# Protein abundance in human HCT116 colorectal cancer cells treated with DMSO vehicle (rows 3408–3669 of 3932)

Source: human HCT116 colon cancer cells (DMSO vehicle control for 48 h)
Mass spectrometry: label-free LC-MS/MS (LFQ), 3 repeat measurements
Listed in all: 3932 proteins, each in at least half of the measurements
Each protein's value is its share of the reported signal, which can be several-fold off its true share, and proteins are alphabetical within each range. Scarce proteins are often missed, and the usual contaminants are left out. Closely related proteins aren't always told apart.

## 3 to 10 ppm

| Symbol | Protein |
| --- | --- |
| AAGAB | Alpha- and gamma-adaptin-binding protein p34 |
| ABCC4 | ATP-binding cassette sub-family C member 4 |
| ADAM15 | Disintegrin and metalloproteinase domain-containing protein 15 |
| AFG2B | ATPase family gene 2 protein homolog B |
| AGTRAP | Type-1 angiotensin II receptor-associated protein |
| AIF1L | Allograft inflammatory factor 1-like |
| ALG2 | Alpha-1,3/1,6-mannosyltransferase ALG2 |
| ALG5 | Dolichyl-phosphate beta-glucosyltransferase |
| ANKRD17 | Ankyrin repeat domain-containing protein 17 |
| AP1G2 | AP-1 complex subunit gamma-like 2 |
| AP1S1 | AP-1 complex subunit sigma-1A |
| AREG | Amphiregulin |
| ARHGAP4 | Rho GTPase-activating protein 4 |
| ARHGEF10 | Rho guanine nucleotide exchange factor 10 |
| ASCC2 | Activating signal cointegrator 1 complex subunit 2 |
| ATG7 | Ubiquitin-like modifier-activating enzyme ATG7 |
| ATP6AP2 | Renin receptor |
| AUP1 | Lipid droplet-regulating VLDL assembly factor AUP1 |
| AVL9 | Late secretory pathway protein AVL9 homolog |
| BABAM2 | BRISC and BRCA1-A complex member 2 |
| BAZ2A | Bromodomain adjacent to zinc finger domain protein 2A |
| BCL10 | B-cell lymphoma/leukemia 10 |
| BET1L | BET1-like protein |
| C11orf68 | UPF0696 protein C11orf68 |
| CADM4 | Cell adhesion molecule 4 |
| CASC3 | Protein CASC3 |
| CBL | E3 ubiquitin-protein ligase CBL |
| CCDC134 | Coiled-coil domain-containing protein 134 |
| CCDC22 | Coiled-coil domain-containing protein 22 |
| CCNK | Cyclin-K |
| CD40 | Tumor necrosis factor receptor superfamily member 5 |
| CDC23 | Cell division cycle protein 23 homolog |
| CDIPT | CDP-diacylglycerol--inositol 3-phosphatidyltransferase |
| CDK12 | Cyclin-dependent kinase 12 |
| CDK4 | Cyclin-dependent kinase 4 |
| CGGBP1 | CGG triplet repeat-binding protein 1 |
| CHCHD5 | Coiled-coil-helix-coiled-coil-helix domain-containing protein 5 |
| CHCHD6 | MICOS complex subunit MIC25 |
| CHEK2 | Serine/threonine-protein kinase Chk2 |
| CHLSN | Protein cholesin |
| CHRAC1 | Chromatin accessibility complex protein 1 |
| CLK3 | Dual specificity protein kinase CLK3 |
| CLP1 | Polyribonucleotide 5'-hydroxyl-kinase Clp1 |
| CNOT11 | CCR4-NOT transcription complex subunit 11 |
| COG1 | Conserved oligomeric Golgi complex subunit 1 |
| COG5 | Conserved oligomeric Golgi complex subunit 5 |
| COG6 | Conserved oligomeric Golgi complex subunit 6 |
| CORO1A | Coronin-1A |
| CRTAP | Cartilage-associated protein |
| CSNK1G2/CSNK1G3/CSNK1G1 | Casein kinase I isoform gamma-2 |
| CTPS2 | CTP synthase 2 |
| CYFIP2 | Cytoplasmic FMR1-interacting protein 2 |
| DAXX | Death domain-associated protein 6 |
| DHX57 | Putative ATP-dependent RNA helicase DHX57 |
| DIAPH2 | Protein diaphanous homolog 2 |
| DIP2B | Disco-interacting protein 2 homolog B |
| DNAJB4 | DnaJ homolog subfamily B member 4 |
| DNAJC1 | DnaJ homolog subfamily C member 1 |
| DPH2 | 2-(3-amino-3-carboxypropyl)histidine synthase subunit 2 |
| ECE1 | Endothelin-converting enzyme 1 |
| EEF2K | Eukaryotic elongation factor 2 kinase |
| EEFSEC | Selenocysteine-specific elongation factor |
| EHMT2 | Histone-lysine N-methyltransferase EHMT2 |
| EI24 | Etoposide-induced protein 2.4 homolog |
| ELMO3 | Engulfment and cell motility protein 3 |
| ELOA | Elongin-A |
| ERCC3 | General transcription and DNA repair factor IIH helicase/translocase subunit XPB |
| ESPN | Espin |
| EXOC2 | Exocyst complex component 2 |
| EXOC4 | Exocyst complex component 4 |
| EYA3 | Protein phosphatase EYA3 |
| EZH2 | Histone-lysine N-methyltransferase EZH2 |
| FAH | Fumarylacetoacetase |
| FBXO7 | F-box only protein 7 |
| FHIT | Bis(5'-adenosyl)-triphosphatase |
| FHL3 | Four and a half LIM domains protein 3 |
| FOCAD | Focadhesin |
| FOSL1 | Fos-related antigen 1 |
| FRA10AC1 | Protein FRA10AC1 |
| FSD1 | Fibronectin type III and SPRY domain-containing protein 1 |
| GEMIN6 | Gem-associated protein 6 |
| GFM2 | Ribosome-releasing factor 2, mitochondrial |
| GMPR | GMP reductase 1 |
| GOLT1B | Vesicle transport protein GOT1B |
| GOSR2 | Golgi SNAP receptor complex member 2 |
| GPAT3 | Glycerol-3-phosphate acyltransferase 3 |
| GPATCH8 | G patch domain-containing protein 8 |
| GPC1 | Glypican-1 |
| GSTT2B/GSTT2 | Glutathione S-transferase theta-2B |
| GTF2H4 | General transcription factor IIH subunit 4 |
| GTPBP10 | GTP-binding protein 10 |
| HABP4 | Intracellular hyaluronan-binding protein 4 |
| HAUS3 | HAUS augmin-like complex subunit 3 |
| HEATR3 | HEAT repeat-containing protein 3 |
| HMCES | Abasic site processing protein HMCES |
| HMGCS1 | Hydroxymethylglutaryl-CoA synthase, cytoplasmic |
| HOOK3 | Protein Hook homolog 3 |
| HRAS | GTPase HRas |
| HS2ST1 | Heparan sulfate 2-O-sulfotransferase 1 |
| HSF1 | Heat shock factor protein 1 |
| IFT27 | Intraflagellar transport protein 27 homolog |
| INTS11 | Integrator complex subunit 11 |
| INTS14 | Integrator complex subunit 14 |
| INTS5 | Integrator complex subunit 5 |
| IVNS1ABP | Influenza virus NS1A-binding protein |
| KANK2 | KN motif and ankyrin repeat domain-containing protein 2 |
| KAT8 | Histone acetyltransferase KAT8 |
| KDM2A | Lysine-specific demethylase 2A |
| KLF16 | Krueppel-like factor 16 |
| KTI12 | Protein KTI12 homolog |
| L2HGDH | L-2-hydroxyglutarate dehydrogenase, mitochondrial |
| LCLAT1 | Lysocardiolipin acyltransferase 1 |
| LIMD1 | LIM domain-containing protein 1 |
| LPCAT2 | Lysophosphatidylcholine acyltransferase 2 |
| LRRC57 | Leucine-rich repeat-containing protein 57 |
| LRRFIP2 | Leucine-rich repeat flightless-interacting protein 2 |
| LUZP1 | Leucine zipper protein 1 |
| MAP7D1 | MAP7 domain-containing protein 1 |
| MBD2 | Methyl-CpG-binding domain protein 2 |
| MEAF6 | Chromatin modification-related protein MEAF6 |
| MED14 | Mediator of RNA polymerase II transcription subunit 14 |
| METTL1 | tRNA (guanine-N(7)-)-methyltransferase |
| MGMT | Methylated-DNA--protein-cysteine methyltransferase |
| MICU2 | Calcium uptake protein 2, mitochondrial |
| MIEF1 | Mitochondrial ribosome and complex I assembly factor AltMIEF1 |
| MKRN2 | E3 ubiquitin-protein ligase makorin-2 |
| MLST8 | Target of rapamycin complex subunit LST8 |
| MMTAG2 | Multiple myeloma tumor-associated protein 2 |
| MPDU1 | Mannose-P-dolichol utilization defect 1 protein |
| MRPL32 | Large ribosomal subunit protein bL32m |
| MRPL40 | Large ribosomal subunit protein mL40 |
| MRPS33 | Small ribosomal subunit protein mS33 |
| MT-ND1 | NADH-ubiquinone oxidoreductase chain 1 |
| MT-ND2 | NADH-ubiquinone oxidoreductase chain 2 |
| MT-ND5 | NADH-ubiquinone oxidoreductase chain 5 |
| MVB12A | Multivesicular body subunit 12A |
| NAA30 | N-alpha-acetyltransferase 30 |
| NAGK | N-acetyl-D-glucosamine kinase |
| NBAS | NBAS subunit of NRZ tethering complex |
| NCDN | Neurochondrin |
| NCEH1 | Neutral cholesterol ester hydrolase 1 |
| NDUFB6 | NADH dehydrogenase [ubiquinone] 1 beta subcomplex subunit 6 |
| NECAP1 | Adaptin ear-binding coat-associated protein 1 |
| NECAP2 | Adaptin ear-binding coat-associated protein 2 |
| NECTIN2 | Nectin-2 |
| NEDD4L | E3 ubiquitin-protein ligase NEDD4-like |
| NMRAL1 | NmrA-like family domain-containing protein 1 |
| NOL8 | Nucleolar protein 8 |
| NSMCE3 | Non-structural maintenance of chromosomes element 3 homolog |
| NT5C3A | Cytosolic 5'-nucleotidase 3A |
| NUDT16L1 | Tudor-interacting repair regulator protein |
| OGFOD3 | 2-oxoglutarate and iron-dependent oxygenase domain-containing protein 3 |
| OSGEP | tRNA N6-adenosine threonylcarbamoyltransferase |
| PALS2 | Protein PALS2 |
| PAM | Peptidyl-glycine alpha-amidating monooxygenase |
| PATL1 | Protein PAT1 homolog 1 |
| PBRM1 | Protein polybromo-1 |
| PCCA | Propionyl-CoA carboxylase alpha chain, mitochondrial |
| PCF11 | Pre-mRNA cleavage complex 2 protein Pcf11 |
| PDRG1 | p53 and DNA damage-regulated protein 1 |
| PIGT | GPI-anchor transamidase component PIGT |
| PIK3C3 | Phosphatidylinositol 3-kinase catalytic subunit type 3 |
| PISD | Phosphatidylserine decarboxylase proenzyme, mitochondrial |
| PLCG2 | 1-phosphatidylinositol 4,5-bisphosphate phosphodiesterase gamma-2 |
| PLK1 | Serine/threonine-protein kinase PLK1 |
| PLPP2 | Phospholipid phosphatase 2 |
| PNISR | Arginine/serine-rich protein PNISR |
| PNPLA6 | Patatin-like phospholipase domain-containing protein 6 |
| POLA2 | DNA polymerase alpha subunit B |
| POLB | DNA polymerase beta |
| POLR2M | DNA-directed RNA polymerase II subunit GRINL1A, isoforms 4/5 |
| PPIC | Peptidyl-prolyl cis-trans isomerase C |
| PPP2CB | Serine/threonine-protein phosphatase 2A catalytic subunit beta isoform |
| PRKAR2B | cAMP-dependent protein kinase type II-beta regulatory subunit |
| PRKCI | Protein kinase C iota type |
| PRORP | Mitochondrial ribonuclease P catalytic subunit |
| PRR14L | Protein PRR14L |
| PRSS8 | Prostasin |
| PSMG3 | Proteasome assembly chaperone 3 |
| PTRH1 | Peptidyl-tRNA hydrolase |
| PVR | Poliovirus receptor |
| QTRT2 | Queuine tRNA-ribosyltransferase accessory subunit 2 |
| RAB8B | Ras-related protein Rab-8B |
| RAB9A | Ras-related protein Rab-9A |
| RBM7 | RNA-binding protein 7 |
| REEP4 | Receptor expression-enhancing protein 4 |
| RFK | Riboflavin kinase |
| RHOT1 | Mitochondrial Rho GTPase 1 |
| RIC8A | Chaperone Ric-8A |
| RNASEH2C | Ribonuclease H2 subunit C |
| RPAP1 | RNA polymerase II-associated protein 1 |
| RPP38 | Ribonuclease P protein subunit p38 |
| RPP40 | Ribonuclease P protein subunit p40 |
| RPTOR | Regulatory-associated protein of mTOR |
| RSL24D1 | Probable ribosome biogenesis protein RLP24 |
| RWDD1 | RWD domain-containing protein 1 |
| SCAF8 | SR-related and CTD-associated factor 8 |
| SCLY | Selenocysteine lyase |
| SDE2 | Splicing regulator SDE2 |
| SDR39U1 | Epimerase family protein SDR39U1 |
| SELENOF | Selenoprotein F |
| SELENOO | Protein adenylyltransferase SelO, mitochondrial |
| SERPINE2 | Glia-derived nexin |
| SFSWAP | Splicing factor, suppressor of white-apricot homolog |
| SHCBP1 | SHC SH2 domain-binding protein 1 |
| SLAIN2 | SLAIN motif-containing protein 2 |
| SLC25A32 | Solute carrier family 25 member 32 |
| SLC29A1 | Equilibrative nucleoside transporter 1 |
| SLC35F6 | Solute carrier family 35 member F6 |
| SLX9 | Ribosome biogenesis protein SLX9 homolog |
| SNAPIN | SNARE-associated protein Snapin |
| SNTB2 | Beta-2-syntrophin |
| SOAT1 | Sterol O-acyltransferase 1 |
| SPAG7 | Sperm-associated antigen 7 |
| SPG21 | Maspardin |
| SPRYD7 | SPRY domain-containing protein 7 |
| STIM2 | Stromal interaction molecule 2 |
| STX3 | Syntaxin-3 |
| STXBP3 | Syntaxin-binding protein 3 |
| SUGP1 | SURP and G-patch domain-containing protein 1 |
| SUGP2 | SURP and G-patch domain-containing protein 2 |
| TACC1 | Transforming acidic coiled-coil-containing protein 1 |
| TAF9/TAF9B | Transcription initiation factor TFIID subunit 9 |
| TAP2 | Antigen peptide transporter 2 |
| TAPBP | Tapasin |
| TCAF1 | TRPM8 channel-associated factor 1 |
| TGM2 | Protein-glutamine gamma-glutamyltransferase 2 |
| THG1L | Probable tRNA(His) guanylyltransferase |
| THOC7 | THO complex subunit 7 |
| TIMM17A | Mitochondrial import inner membrane translocase subunit Tim17-A |
| TIMMDC1 | Complex I assembly factor TIMMDC1, mitochondrial |
| TJP3 | Tight junction protein ZO-3 |
| TMEM14C | Transmembrane protein 14C |
| TMEM161A | Transmembrane protein 161A |
| TMEM167A | Protein kish-A |
| TMX2 | Thioredoxin-related transmembrane protein 2 |
| TNS3 | Tensin-3 |
| TOE1 | Target of EGR1 protein 1 |
| TRAPPC4 | Trafficking protein particle complex subunit 4 |
| TRIM21 | E3 ubiquitin-protein ligase TRIM21 |
| TSPAN13 | Tetraspanin-13 |
| TSSC4 | U5 small nuclear ribonucleoprotein TSSC4 |
| TTI2 | TELO2-interacting protein 2 |
| TUBGCP2 | Gamma-tubulin complex component 2 |
| TXNDC9 | Thioredoxin domain-containing protein 9 |
| UBE3C | Ubiquitin-protein ligase E3C |
| UFC1 | Ubiquitin-fold modifier-conjugating enzyme 1 |
| UNC119B | Protein unc-119 homolog B |
| UNK | RING finger protein unkempt homolog |
| USP16 | Ubiquitin carboxyl-terminal hydrolase 16 |
| UTP23 | rRNA-processing protein UTP23 homolog |
| VANGL1 | Vang-like protein 1 |
| VEZF1 | Vascular endothelial zinc finger 1 |
| VPS45 | Vacuolar protein sorting-associated protein 45 |
| VPS51 | Vacuolar protein sorting-associated protein 51 homolog |
| WASHC2A | WASH complex subunit 2A |
| WDR48 | WD repeat-containing protein 48 |
| WFS1 | Wolframin |
| YJU2 | Splicing factor YJU2 |
| ZC3HC1 | Zinc finger C3HC-type protein 1 |
| ZNF24 | Zinc finger protein 24 |
| ZNF598 | E3 ubiquitin-protein ligase ZNF598 |